== Bos taurus ELP3, Elongator complex protein 3 [Q2KJ61] ==

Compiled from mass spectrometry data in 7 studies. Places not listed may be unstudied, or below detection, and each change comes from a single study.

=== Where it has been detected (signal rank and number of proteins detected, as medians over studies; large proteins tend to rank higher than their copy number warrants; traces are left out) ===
- arcuate nucleus [#1600 of 4300 (1 study)]
- granulosa cells [#1700 of 4100 (1 study)]
- kidney [#1900 of 5200 (1 study)]
- myoblasts [#2000 of 4800 (1 study)]
- anterior pituitary [#1800 of 3800 (1 study)]
- submandibular gland [#2200 of 3100 (1 study)]
- testis [#3000 of 4400 (1 study)]